# Proteins in the midgut contents of Xenopsylla cheopis fleas 24 h after a sterile mouse blood meal (rows 1–143 of 287)

Oriental rat fleas (Xenopsylla cheopis) were fed sterile heparinized mouse blood, and their midgut contents were dissected 24 h later and pooled. The material is a mix of the partly digested blood meal and proteins secreted by the flea gut. It served as an uninfected control for bacterial aggregates that form in the flea foregut after infection with Yersinia pestis.

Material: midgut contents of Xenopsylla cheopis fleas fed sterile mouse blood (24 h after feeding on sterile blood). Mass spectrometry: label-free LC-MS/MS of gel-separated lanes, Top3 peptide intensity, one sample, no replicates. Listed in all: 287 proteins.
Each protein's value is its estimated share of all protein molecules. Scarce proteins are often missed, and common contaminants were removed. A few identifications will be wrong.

rank,id,protein,organism,share (%)
1,Serpina1c,Alpha-1-antitrypsin 1-3,Mus musculus,17
2,Pzp,Pregnancy zone protein,Mus musculus,14
3,Alb,Albumin,Mus musculus,9.5
4,Tf,Serotransferrin,Mus musculus,5.8
5,Serpina3k,Serine protease inhibitor A3K,Mus musculus,5.3
6,C3,Complement C3,Mus musculus,5.2
7,Serpina1b,Alpha-1-antitrypsin 1-2,Mus musculus,4.3
8,Ces1c,Carboxylesterase 1C,Mus musculus,4
9,Hbb-b2,Hemoglobin subunit beta-2,Mus musculus,3.7
10,NOV51540.1,putative trypsin-like serine protease,Xenopsylla cheopis,2.4
11,NOV51649.1,putative transcription activator mbf2,Xenopsylla cheopis,2
12,Hba,Hemoglobin subunit alpha,Mus musculus,1.9
13,Hbb-b1,Hemoglobin subunit beta-1,Mus musculus,1.8
14,Mug1,Murinoglobulin-1,Mus musculus,1.6
15,Serpinc1,Antithrombin-III,Mus musculus,1.5
16,Hpx,Hemopexin,Mus musculus,1.3
17,Ttr,Transthyretin,Mus musculus,1.1
18,NOV51715.1,putative trypsin-like serine protease,Xenopsylla cheopis,1
19,A1bg,Alpha-1B-glycoprotein,Mus musculus,0.7
20,Fgg,Fibrinogen gamma chain,Mus musculus,0.7
21,NOV47752.1,"putative trypsin-like serine protease, partial",Xenopsylla cheopis,0.57
22,Ighg1,"Ig gamma-1 chain C region, membrane-bound form",Mus musculus,0.57
23,NOV51879.1,putative trypsin-like serine protease,Xenopsylla cheopis,0.52
24,Fgb,Fibrinogen beta chain,Mus musculus,0.5
25,Serpina3m,Serine protease inhibitor A3M,Mus musculus,0.48
26,NOV51577.1,putative trypsin-like serine protease,Xenopsylla cheopis,0.44
27,NOV50224.1,putative trypsin-like serine protease,Xenopsylla cheopis,0.42
28,Serpinf2,Alpha-2-antiplasmin,Mus musculus,0.35
29,Rbp4,Retinol-binding protein 4,Mus musculus,0.34
30,NOV51576.1,putative trypsin-like serine protease,Xenopsylla cheopis,0.33
31,Ca2,Carbonic anhydrase 2,Mus musculus,0.31
32,Adipoq,Adiponectin,Mus musculus,0.29
33,H2-Q10,"H-2 class I histocompatibility antigen, Q10 alpha chain",Mus musculus,0.26
34,Ighm,Immunoglobulin heavy constant mu,Mus musculus,0.25
35,NOV50640.1,putative vitellogenin-like protein,Xenopsylla cheopis,0.24
36,Serping1,Plasma protease C1 inhibitor,Mus musculus,0.23
37,NOV50971.1,putative trypsin-like serine protease,Xenopsylla cheopis,0.22
38,Serpina1d,Alpha-1-antitrypsin 1-4,Mus musculus,0.22
39,Apoa1,Apolipoprotein A-I,Mus musculus,0.21
40,C4b,Complement C4-B,Mus musculus,0.21
41,NOV43796.1,putative creatine kinase,Xenopsylla cheopis,0.21
42,NOV49949.1,putative trypsin-like serine protease,Xenopsylla cheopis,0.2
43,NOV48729.1,"putative serpin, partial",Xenopsylla cheopis,0.18
44,Fga,Fibrinogen alpha chain,Mus musculus,0.18
45,NOV47385.1,"putative four kunitz domain protein, partial",Xenopsylla cheopis,0.18
46,Gpx3,Glutathione peroxidase 3,Mus musculus,0.16
47,NOV50131.1,putative conserved secreted protein precursor,Xenopsylla cheopis,0.16
48,Cfh,Complement factor H,Mus musculus,0.16
49,NOV50896.1,putative ceramidase,Xenopsylla cheopis,0.15
50,NOV51771.1,putative hemolymph juvenile hormone binding protein,Xenopsylla cheopis,0.15
51,Cp,Ceruloplasmin,Mus musculus,0.14
52,C5,Complement C5,Mus musculus,0.14
53,Sod1,Superoxide dismutase [Cu-Zn],Mus musculus,0.14
54,P01644,Ig kappa chain V-V region HP R16.7,Mus musculus,0.14
55,Gc,Vitamin D-binding protein,Mus musculus,0.12
56,NOV46944.1,"putative thymus-specific serine protease-like protein, partial",Xenopsylla cheopis,0.12
57,Igkc,Immunoglobulin kappa constant,Mus musculus,0.12
58,NOV51595.1,putative trypsin-like serine protease,Xenopsylla cheopis,0.12
59,Plg,Plasminogen,Mus musculus,0.12
60,Ftl1,Ferritin light chain 1,Mus musculus,0.12
61,Serpina3n,Serine protease inhibitor A3N,Mus musculus,0.12
62,Serpind1,Heparin cofactor 2,Mus musculus,0.11
63,Apob,Apolipoprotein B-100,Mus musculus,0.1
64,NOV50921.1,putative zinc carboxypeptidase a 1-like protein,Xenopsylla cheopis,0.1
65,Serpina10,Protein Z-dependent protease inhibitor,Mus musculus,0.1
66,Inhca,Inhibitor of carbonic anhydrase,Mus musculus,0.1
67,Vtn,Vitronectin,Mus musculus,0.1
68,NOV51714.1,putative acid sphingomyelinase and phm5 phosphate metabolism protein,Xenopsylla cheopis,0.098
69,Crp,C-reactive protein,Mus musculus,0.096
70,Ambp,Protein AMBP,Mus musculus,0.095
71,Klkb1,Plasma kallikrein,Mus musculus,0.094
72,NOV49955.1,hypothetical protein,Xenopsylla cheopis,0.092
73,NOV51773.1,putative hemolymph juvenile hormone binding protein,Xenopsylla cheopis,0.092
74,NOV50410.1,putative trypsin-like serine protease,Xenopsylla cheopis,0.091
75,Gpld1,Phosphatidylinositol-glycan-specific phospholipase D,Mus musculus,0.091
76,NOV51709.1,putative trypsin-like serine protease,Xenopsylla cheopis,0.089
77,Psma8,Proteasome subunit alpha type-8,Mus musculus,0.087
78,NOV48793.1,"putative puromycin-sensitive aminopeptidase, partial",Xenopsylla cheopis,0.086
79,NOV51713.1,putative trypsin-like serine protease,Xenopsylla cheopis,0.083
80,NOV50827.1,putative chitinase,Xenopsylla cheopis,0.075
81,NOV51542.1,putative trypsin-like serine protease,Xenopsylla cheopis,0.073
82,Slc2a1,"Solute carrier family 2, facilitated glucose transporter member 1",Mus musculus,0.072
83,NOV51459.1,putative ferritin leptinotarsa decemlineata,Xenopsylla cheopis,0.071
84,NOV51753.1,putative trypsin-like serine protease,Xenopsylla cheopis,0.069
85,F2,Prothrombin,Mus musculus,0.065
86,NOV51173.1,putative trypsin-like serine protease,Xenopsylla cheopis,0.059
87,NOV51264.1,putative secreted protein precursor,Xenopsylla cheopis,0.056
88,NOV50757.1,putative trypsin-like serine protease,Xenopsylla cheopis,0.054
89,Fn1,Fibronectin,Mus musculus,0.054
90,Cpn1,Carboxypeptidase N catalytic chain,Mus musculus,0.053
91,Cpox,"Oxygen-dependent coproporphyrinogen-III oxidase, mitochondrial",Mus musculus,0.052
92,Itih1,Inter-alpha-trypsin inhibitor heavy chain H1,Mus musculus,0.051
93,NOV51588.1,putative trypsin-like serine protease,Xenopsylla cheopis,0.048
94,Cpn2,Carboxypeptidase N subunit 2,Mus musculus,0.047
95,NOV51568.1,putative puromycin-sensitive aminopeptidase,Xenopsylla cheopis,0.047
96,Egfr,Epidermal growth factor receptor,Mus musculus,0.046
97,NOV51500.1,putative angiotensin i-converting enzyme,Xenopsylla cheopis,0.045
98,Kng1,Kininogen-1,Mus musculus,0.04
99,NOV49948.1,putative peptidoglycan recognition protein,Xenopsylla cheopis,0.04
100,NOV49062.1,"putative hemolymph juvenile hormone binding protein, partial",Xenopsylla cheopis,0.04
101,NOV49721.1,putative beta-galactosidase,Xenopsylla cheopis,0.038
102,Apod,Apolipoprotein D,Mus musculus,0.038
103,Ighg2b,Immunoglobulin heavy constant gamma 2B,Mus musculus,0.038
104,Alad,Delta-aminolevulinic acid dehydratase,Mus musculus,0.036
105,P01791,Ig heavy chain V region HPCM6,Mus musculus,0.034
106,H4c1,Histone H4,Mus musculus,0.033
107,Itih4,"Inter alpha-trypsin inhibitor, heavy chain 4",Mus musculus,0.033
108,P01786,Ig heavy chain V region MOPC 47A,Mus musculus,0.032
109,NOV51710.1,putative adenine deaminase/adenosine deaminase,Xenopsylla cheopis,0.032
110,NOV51848.1,putative trypsin-like serine protease,Xenopsylla cheopis,0.032
111,Blmh,Bleomycin hydrolase,Mus musculus,0.031
112,Ahsg,Alpha-2-HS-glycoprotein,Mus musculus,0.031
113,NOV44395.1,"putative aldehyde dehydrogenase, partial",Xenopsylla cheopis,0.031
114,NOV50244.1,putative conserved secreted protein precursor,Xenopsylla cheopis,0.03
115,Prdx2,Peroxiredoxin-2,Mus musculus,0.03
116,NOV51888.1,putative acetylcholinesterase/butyrylcholinesterase,Xenopsylla cheopis,0.028
117,Apeh,Acylamino-acid-releasing enzyme,Mus musculus,0.028
118,Itih2,Inter-alpha-trypsin inhibitor heavy chain H2,Mus musculus,0.026
119,C4bpa,C4b-binding protein,Mus musculus,0.026
120,Apoa4,Apolipoprotein A-IV,Mus musculus,0.026
121,Aqp1,Aquaporin-1,Mus musculus,0.025
122,NOV50283.1,putative trypsin-like serine protease,Xenopsylla cheopis,0.025
123,Rhd,Blood group Rh(D) polypeptide,Mus musculus,0.024
124,NOV51624.1,putative ferritin heavy subunit coptotermes formosanus,Xenopsylla cheopis,0.024
125,Selenbp1,Methanethiol oxidase,Mus musculus,0.024
126,Bche,Cholinesterase,Mus musculus,0.024
127,NOV50080.1,putative beta-galactosidase,Xenopsylla cheopis,0.023
128,NOV50934.1,putative trypsin-like serine protease,Xenopsylla cheopis,0.023
129,Ctsb,Cathepsin B,Mus musculus,0.023
130,NOV51900.1,putative venom dipeptidyl peptidase 4 isoform x2,Xenopsylla cheopis,0.023
131,NOV49172.1,"putative vitellogenin-like protein, partial",Xenopsylla cheopis,0.023
132,NOV50682.1,putative secreted metalloprotease,Xenopsylla cheopis,0.022
133,NOV47482.1,"putative major royal jelly protein, partial",Xenopsylla cheopis,0.021
134,Lifr,Leukemia inhibitory factor receptor,Mus musculus,0.021
135,NOV50108.1,putative peptidase m14 carboxypeptidase subfamily protein,Xenopsylla cheopis,0.02
136,NOV48486.1,putative glutathione s-transferase,Xenopsylla cheopis,0.02
137,Igkv12-41,Immunoglobulin kappa chain variable 12-41,Mus musculus,0.02
138,Mdh1,"Malate dehydrogenase, cytoplasmic",Mus musculus,0.019
139,P01636,Ig kappa chain V-V region MOPC 149,Mus musculus,0.019
140,NOV51573.1,putative triglyceride lipase-cholesterol esterase,Xenopsylla cheopis,0.019
141,Vnn3,Vascular non-inflammatory molecule 3,Mus musculus,0.019
142,P01797,Ig heavy chain V-III region U61,Mus musculus,0.018
143,NOV51774.1,putative secreted protein precursor,Xenopsylla cheopis,0.018

Mouse plasma proteins, especially serine protease inhibitors, pregnancy zone protein, albumin and transferrin, make up most of the top of the list. Hemoglobin ranks lower than in whole blood, consistent with digestion of red cell contents in the gut. Numerous flea trypsin-like serine proteases, the main digestive enzymes of the blood meal, appear alongside them.